Title: mRpL18 Large ribosomal subunit protein uL18m in Drosophila melanogaster [Q7JVK1]

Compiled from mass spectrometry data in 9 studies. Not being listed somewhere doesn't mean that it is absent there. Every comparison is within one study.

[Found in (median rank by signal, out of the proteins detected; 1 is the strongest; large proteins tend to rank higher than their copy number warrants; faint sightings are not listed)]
- flight muscle [rank 1000 of 2200 (1 study)]
- testis [rank 2500 of 5700 (1 study)]
- whole body [rank 2500 of 4900 (2 studies, 1200 to 3700)]
- larva [rank 3300 of 5100 (2 studies, 3200 to 3400)]
- head [rank 3600 of 5800 (2 studies, 3000 to 4100)]
- prepupa [rank 4300 of 6900 (1 study)]

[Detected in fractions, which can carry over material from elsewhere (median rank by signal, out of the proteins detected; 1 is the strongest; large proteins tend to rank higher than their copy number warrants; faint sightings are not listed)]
- L2-4 cells, final pellet [rank 700 of 3300 (1 study)]
- L2-4 cells, membranes [rank 820 of 3900 (1 study)]

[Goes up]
- heterozygous atg2 mutation vs mtDNA mutator alone, in whole third instar Drosophila melanogaster larvae: 1.5-fold (n=4)
- heterozygous dilp1 mutation vs mtDNA mutator alone, in whole third instar Drosophila melanogaster larvae: 1.7-fold (n=4)

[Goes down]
- POLγ exonuclease-deficient mtDNA mutator vs tamas wild-type control, in whole third instar Drosophila melanogaster larvae: 1.5-fold (n=4)

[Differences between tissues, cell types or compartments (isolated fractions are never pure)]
- jump muscle vs flight muscle, in Drosophila melanogaster: 3-fold lower (n=2)